Mus musculus Lgals3 Galectin-3 (entries 1 to 255 of 511)

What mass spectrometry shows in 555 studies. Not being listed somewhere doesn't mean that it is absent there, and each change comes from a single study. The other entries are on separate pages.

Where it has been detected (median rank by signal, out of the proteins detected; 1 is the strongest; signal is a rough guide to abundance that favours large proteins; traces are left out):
- bone marrow-derived macrophages (Mus musculus with Mycobacterium avium)	rank 4 of 2100 (1 study)
- alveolar macrophages	rank 12 of 4000 (1 study)
- bone marrow-derived macrophages	rank 14 of 3600 (13 studies, middle half 9 to 21)
- macrophages	rank 20 of 5500 (2 studies, 9 to 31)
- immortalized bone marrow-derived macrophages	rank 21 of 4400 (5 studies, 8 to 41)
- cultured microglia	rank 27 of 7000 (1 study)
- bone marrow-derived dendritic cells	rank 18 of 2900 (2 studies, 13 to 23)
- Hoxb8-derived macrophages	rank 23 of 4300 (1 study)
- N9 microglia	rank 28 of 6300 (1 study)
- bone marrow-derived dendritic cells (Mus musculus with Murine coronavirus)	rank 18 of 2600 (1 study)
- IMG microglial cells	rank 36 of 7700 (2 studies, 11 to 60)
- gonadal white adipocytes	rank 36 of 7600 (1 study)
- Renca cells	rank 15 of 920 (1 study)
- bone marrow inflammatory monocytes	rank 43 of 6700 (1 study)
- BV-2 cells	rank 47 of 6000 (5 studies, 12 to 100)
- pancreatic cancer cells	rank 54 of 7100 (1 study)
- small cell lung cancer cells	rank 56 of 5700 (1 study)
- RAW264.7 cells (Mus musculus with Streptococcus suis)	rank 41 of 2800 (1 study)
- splenic red pulp macrophages	rank 67 of 6400 (1 study)
- RAW264.7 cells	rank 56 of 3800 (6 studies, 15 to 220)
- monocytic MDSCs	rank 42 of 1900 (1 study)
- trachea	rank 36 of 1300 (1 study)
- colonic mucus	rank 41 of 1500 (1 study)
- spinal cord macrophages	rank 100 of 8400 (1 study)
- MutuDC cells	rank 90 of 6400 (1 study)
- distal colon	rank 89 of 6000 (1 study)
- proximal colon	rank 89 of 5900 (1 study)
- iKras PDAC cells	rank 87 of 5100 (1 study)
- osteoclasts	rank 73 of 3400 (1 study)
- immortalized macrophages	rank 80 of 3400 (2 studies, 45 to 110)
- C2C12 cells	rank 110 of 6100 (2 studies, 35 to 180)
- cecum	rank 100 of 4200 (1 study)
- C2C12 myotubes	rank 100 of 3700 (4 studies, 34 to 190)
- intestinal epithelial cells	rank 150 of 7300 (1 study)
- preosteoclasts	rank 130 of 5600 (1 study)
- paw skin	rank 150 of 6900 (2 studies, 150 to 160)
- large intestine	rank 170 of 7300 (1 study)
- pancreatic cancer organoids	rank 150 of 5100 (1 study)
- bone marrow monocytes	rank 140 of 4100 (1 study)
- colon	rank 120 of 3300 (12 studies, middle half 100 to 160)
- E0771 cells	rank 170 of 6000 (1 study)
- renal proximal tubule cells	rank 100 of 2000 (1 study)
- lung adenocarcinoma cells	rank 170 of 5500 (1 study)
- peritoneal macrophages	rank 190 of 6800 (1 study)
- J774A.1 cells	rank 190 of 5900 (1 study)
- TtT/GF cells	rank 110 of 2000 (1 study)
- Hepa 1-6 cells	rank 200 of 6100 (2 studies, 75 to 320)
- lung neutrophils	rank 160 of 4000 (2 studies, 130 to 200)
- NIH-3T3 cells	rank 170 of 4300 (9 studies, middle half 100 to 240)
- saliva	rank 140 of 2700 (1 study)
- skin	rank 140 of 2600 (4 studies, 110 to 270)
- LM3 cells	rank 210 of 5800 (1 study)
- EpH4 cells	rank 120 of 1800 (1 study)
- forearm bone	rank 230 of 6400 (1 study)
- intestinal crypts	rank 180 of 4100 (1 study)
- AML12 cells	rank 210 of 4100 (3 studies, 170 to 440)
- cornea (Mus musculus with Homo sapiens)	rank 94 of 830 (1 study)
- colon epithelium (Mus musculus with Citrobacter rodentium)	rank 260 of 6300 (1 study)
- tear fluid	rank 120 of 1300 (2 studies, 69 to 170)
- pelvis	rank 270 of 6100 (1 study)
- colon enterocytes	rank 140 of 1500 (1 study)
- hepatoma cells	rank 330 of 8600 (1 study)
- C2C12 myoblasts	rank 150 of 1700 (1 study)
- primary myoblasts	rank 270 of 5000 (2 studies, 170 to 380)
- blood myeloid cells	rank 310 of 6000 (1 study)
- MPC3 cells	rank 200 of 2500 (1 study)
- calvaria	rank 280 of 4600 (1 study)
- blood basophils	rank 260 of 3700 (1 study)
- pulmonary artery smooth muscle cells	rank 220 of 2200 (1 study)
- colon (Mus musculus with Citrobacter rodentium)	rank 310 of 4700 (1 study)
- embryonic fibroblasts	rank 320 of 5000 (25 studies, middle half 240 to 750)
- colon epithelial cells	rank 320 of 4700 (5 studies, 59 to 400)
- CD8+ T cells	rank 380 of 6500 (10 studies, middle half 190 to 1200)
- AML cells	rank 360 of 5600 (1 study)
- femur	rank 300 of 3700 (2 studies, 290 to 300)
- lung tumor-derived cells	rank 210 of 1800 (1 study)
- lymph node fibroblastic reticular cells	rank 260 of 2800 (1 study)
- colon absorptive progenitor cells	rank 210 of 1600 (1 study)
- cortico-hippocampal neurons	rank 320 of 3800 (1 study)
- bone marrow neutrophils	rank 330 of 3700 (4 studies, 200 to 620)
- epididymal white adipose tissue	rank 380 of 4800 (5 studies, 30 to 1700)
- induced regulatory T cells	rank 340 of 3800 (1 study)
- bone marrow	rank 290 of 2600 (5 studies, 130 to 390)
- γδT17 cells	rank 440 of 6100 (1 study)
- forepaw	rank 340 of 3500 (1 study)
- jejunum	rank 420 of 5400 (3 studies, 140 to 720)
- MC3T3 cells	rank 130 of 480 (1 study)
- fibroblasts	rank 460 of 6400 (2 studies, 320 to 600)
- CT26 cells	rank 270 of 2100 (1 study)
- aortic arch	rank 190 of 1000 (2 studies, 100 to 280)
- kidney medullary cells	rank 400 of 4200 (1 study)
- pericytes	rank 440 of 5000 (1 study)
- cytotoxic T cells	rank 510 of 6600 (5 studies, 180 to 590)
- hepatocellular carcinoma tumor	rank 210 of 1100 (1 study)
- subcutaneous adipose tissue	rank 510 of 6200 (2 studies, 300 to 720)
- visceral adipose tissue	rank 530 of 6300 (2 studies, 80 to 970)
- back skin	rank 400 of 3600 (1 study)
- PMJ2-R cells	rank 130 of 370 (1 study)
- RIL-175 cells	rank 300 of 1900 (1 study)
- lung fibroblasts	rank 600 of 7100 (1 study)
- 3T3-L1 adipocytes	rank 390 of 3000 (1 study)
- BMA3.1A7 cells	rank 540 of 5500 (1 study)
- intestinal dendritic cells	rank 180 of 580 (1 study)
- KPK cells	rank 440 of 3700 (1 study)
- kidney abscess (Mus musculus with Staphylococcus aureus)	rank 350 of 2100 (1 study)
- muscle stem cells	rank 630 of 6900 (1 study)
- ileum	rank 490 of 3600 (2 studies, 330 to 660)
- cortical astrocytes	rank 680 of 6500 (1 study)
- intestinal juice	rank 160 of 360 (1 study)
- colon tuft cells	rank 240 of 830 (1 study)
- activated T cells	rank 430 of 2300 (1 study)
- bronchoalveolar lavage fluid	rank 240 of 690 (4 studies, 120 to 320)
- subcutaneous white adipose tissue	rank 710 of 6100 (3 studies, 710 to 1300)
- reprogrammed hepatocytes	rank 570 of 3800 (1 study)
- skeletal muscle endothelial cells	rank 260 of 810 (1 study)
- colon crypt stem cells	rank 370 of 1600 (1 study)
- lung	rank 660 of 5000 (21 studies, middle half 350 to 820)
- urine	rank 340 of 1300 (2 studies, 62 to 620)
- synovial fluid	rank 420 of 2000 (1 study)
- mammary tumor cells	rank 500 of 2800 (2 studies, 120 to 880)
- Y1 cells	rank 560 of 3400 (1 study)
- spleen	rank 770 of 6100 (13 studies, middle half 610 to 1000)
- lung tumor	rank 710 of 5000 (2 studies, 270 to 1100)
- peritoneal exudate cells	rank 700 of 4700 (1 study)
- flexor digitorum brevis muscle	rank 420 of 1700 (1 study)
- intestine	rank 800 of 6000 (4 studies, 480 to 1500)
- colon secretory progenitor cells	rank 350 of 1100 (1 study)
- pancreatic ductal adenocarcinoma xenograft (Homo sapiens with Mus musculus)	rank 560 of 2800 (1 study)
- CLU177 cells	rank 680 of 4100 (1 study)
- tendon	rank 580 of 3000 (2 studies, 270 to 880)
- cornea	rank 340 of 1000 (2 studies, 85 to 590)
- neuroblastoma tumor	rank 970 of 8200 (2 studies, 700 to 1200)
- cecal submucosal edema	rank 490 of 2100 (1 study)
- lineage-negative bone marrow cells	rank 680 of 4000 (1 study)
- ear dermis	rank 480 of 2000 (1 study)
- muscle satellite cells	rank 560 of 2700 (1 study)
- blastocyst	rank 750 of 4400 (3 studies, 420 to 4100)
- pluripotent stem cells	rank 950 of 7000 (1 study)
- cecal contents (microbial community with Mus musculus)	rank 490 of 1800 (1 study)
- skin fibroblasts	rank 860 of 5400 (1 study)
- LLC cells	rank 880 of 5500 (1 study)
- calvarial osteoblasts	rank 850 of 4800 (1 study)
- B16 cells	rank 910 of 5600 (1 study)
- stomach	rank 1100 of 7700 (3 studies, 750 to 1300)
- kidney (Mus musculus with Mouse kidney parvovirus)	rank 570 of 2100 (1 study)
- KP-1 cells	rank 760 of 3600 (1 study)
- aorta	rank 760 of 3600 (5 studies, 600 to 1800)
- diaphragm	rank 1000 of 6100 (1 study)
- back skin dermis	rank 590 of 1900 (1 study)
- peritoneal mast cells	rank 940 of 4700 (1 study)
- gastric epithelial cells	rank 910 of 4400 (1 study)
- lymph node T cells	rank 1200 of 7000 (1 study)
- nucleus pulposus	rank 930 of 4300 (1 study)
- mast cells	rank 1200 of 6600 (1 study)
- lens fiber cells	rank 720 of 2300 (1 study)
- small intestine epithelium	rank 980 of 4200 (2 studies, 790 to 1200)
- feces (microbial community with Mus musculus)	rank 400 of 680 (3 studies, 180 to 460)
- gonadal adipose tissue	rank 1200 of 6400 (1 study)
- adipose tissue	rank 1200 of 6500 (1 study)
- heart endothelial cells	rank 440 of 820 (1 study)
- kidney cortex	rank 650 of 1800 (1 study)
- abscess interface (Mus musculus with Staphylococcus aureus)	rank 730 of 2200 (1 study)
- mIMCD-3 cells	rank 1100 of 5100 (2 studies)
- thymus	rank 1500 of 7800 (3 studies, 1200 to 2000)
- MEF cells	rank 1200 of 5100 (1 study)
- blood plasma	rank 550 of 1100 (5 studies, 380 to 1600)
- sciatic nerve	rank 1400 of 6700 (4 studies, 180 to 3200)
- alveolar type 2 cells	rank 1000 of 3700 (1 study)
- intestinal organoids	rank 1200 of 4600 (3 studies, 480 to 3100)
- cortical projection neurons	rank 670 of 1400 (1 study)
- feces	rank 560 of 990 (1 study)
- lung endothelial cells	rank 540 of 900 (1 study)
- MH22a cells	rank 1400 of 6300 (1 study)
- cortical cultures	rank 1200 of 4200 (1 study)
- ileum (Mus musculus with Schistosoma mansoni)	rank 600 of 1100 (1 study)
- brown adipose tissue	rank 1400 of 6000 (5 studies, 1100 to 1700)
- small intestine	rank 1400 of 6000 (2 studies, 580 to 2300)
- dorsal root ganglion macrophages	rank 800 of 1900 (1 study)
- gonadal white adipose tissue	rank 610 of 1000 (1 study)
- cortical cultures (Mus musculus with Human alphaherpesvirus 1)	rank 1300 of 4100 (1 study)
- sperm	rank 1300 of 3800 (2 studies, 950 to 1600)
- tibialis anterior muscle	rank 760 of 1300 (2 studies, 480 to 1000)
- CGR8 cells	rank 1600 of 6000 (1 study)
- tenocytes	rank 1600 of 6200 (1 study)
- glomerulus	rank 1700 of 6100 (5 studies, 1400 to 2500)
- T-cell blasts	rank 1400 of 4100 (1 study)
- spleen T cells	rank 1200 of 3300 (1 study)
- right atrium	rank 1600 of 5500 (2 studies, 460 to 2700)
- ML-1 cells	rank 1800 of 7000 (1 study)
- hepatocytes	rank 1800 of 6600 (3 studies, 1400 to 4200)
- thoracic aorta	rank 2000 of 7900 (1 study)
- Ba/F3 cells	rank 1700 of 5300 (2 studies, 900 to 2500)
- type II pneumocytes	rank 970 of 1600 (1 study)
- soleus muscle	rank 1600 of 4200 (7 studies, 1000 to 2700)
- B16-F10 cells	rank 2100 of 7400 (1 study)
- natural killer cells	rank 1700 of 4600 (1 study)
- gastrocnemius muscle	rank 1400 of 3400 (3 studies, 1200 to 2800)
- mini-oocytes	rank 1900 of 6000 (1 study)
- kidney	rank 1800 of 5100 (23 studies, middle half 1500 to 2200)
- Th2 cells	rank 2100 of 7200 (2 studies, 750 to 3500)
- T cells	rank 2000 of 6100 (3 studies, 370 to 3700)
- ovary	rank 2200 of 6900 (2 studies, 710 to 3600)
- muscle	rank 1600 of 3500 (2 studies, 1500 to 1700)
- mammary xenograft tumor (Homo sapiens with Mus musculus)	rank 2400 of 8100 (1 study)
- left atrium	rank 2000 of 5300 (2 studies, 710 to 3200)
- astrocytes	rank 2200 of 6800 (2 studies, 190 to 4300)
- rectus femoris muscle	rank 1400 of 2700 (1 study)
- spinal cord	rank 1900 of 4600 (2 studies, 880 to 2800)
- microglia	rank 2100 of 5600 (8 studies, middle half 870 to 2600)
- lens	rank 1500 of 3100 (2 studies, 1500 to 1600)
- heart	rank 1800 of 4400 (10 studies, middle half 1500 to 2400)
- liver sinusoidal endothelial cells	rank 2200 of 6500 (1 study)
- dorsal root ganglion	rank 2500 of 7900 (3 studies, 2300 to 3300)
- CD4+ T cells	rank 2400 of 7100 (7 studies, 1600 to 3600)
- oocytes and preimplantation embryos	rank 1500 of 2600 (1 study)
- submandibular gland	rank 1800 of 3900 (1 study)
- sublingual gland	rank 1800 of 3900 (1 study)
- podocytes	rank 2600 of 7400 (1 study)
- granulosa cells	rank 1800 of 3200 (1 study)
- activated splenocytes	rank 2300 of 5000 (1 study)
- cerebrospinal fluid	rank 1600 of 2500 (2 studies, 1500 to 1800)
- brain endothelial cells	rank 2600 of 6400 (2 studies, 2400 to 2800)
- pancreas	rank 3000 of 7400 (2 studies, 2400 to 3600)
- kidney tubules	rank 2900 of 6600 (1 study)
- B cells	rank 2400 of 4700 (2 studies, 1800 to 3100)
- fetal liver HSPCs	rank 2000 of 3300 (1 study)
- skeletal muscle	rank 2400 of 4600 (5 studies, 1500 to 3000)
- pancreatic islets	rank 2900 of 5900 (5 studies, 1600 to 4500)
- liver	rank 2800 of 5500 (53 studies, middle half 2100 to 3400)
- morula	rank 2200 of 3300 (1 study)
- quadriceps muscle	rank 2600 of 4200 (2 studies, 2000 to 3100)
- embryonic stem cells	rank 2800 of 4900 (21 studies, middle half 1900 to 3300)
- gastruloids	rank 2900 of 5000 (1 study)
- spermatogonia	rank 3800 of 7300 (1 study)
- cortex	rank 3700 of 6700 (1 study)
- glomeruli	rank 4500 of 9700 (1 study)
- Th17 cells	rank 3700 of 6000 (1 study)
- kidney glomerulus	rank 4500 of 8800 (1 study)
- brain	rank 3900 of 6300 (4 studies, 1900 to 5800)
- retina	rank 4500 of 7700 (1 study)
- cerebellum	rank 4400 of 6800 (2 studies, 4200 to 4600)
- thalamus	rank 5400 of 8800 (1 study)
- hippocampal neurons	rank 5200 of 8000 (1 study)
- forebrain	rank 5300 of 7600 (1 study)
- testis	rank 5700 of 8400 (1 study)

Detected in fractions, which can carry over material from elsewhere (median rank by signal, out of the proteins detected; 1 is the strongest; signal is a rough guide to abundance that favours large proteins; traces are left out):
- bone marrow-derived macrophages, phagosomes	rank 6 of 2100 (1 study)
- gonadal white adipocytes, culture medium	rank 23 of 6900 (1 study)
- Engelbreth-Holm-Swarm sarcoma, extracellular matrix	rank 14 of 1600 (1 study)
- spleen macrophages, culture medium	rank 8 of 280 (1 study)
- Matrigel, extracellular matrix	rank 12 of 460 (1 study)
- bone marrow, membranes	rank 52 of 8500 (1 study)
- tail tendon, soluble fraction	rank 43 of 2600 (1 study)
- MC38 cells, culture medium	rank 40 of 1800 (1 study)
- bone marrow-derived macrophages, culture medium	rank 41 of 1200 (1 study)
- MH-S cells, extracellular vesicles	rank 100 of 4300 (1 study)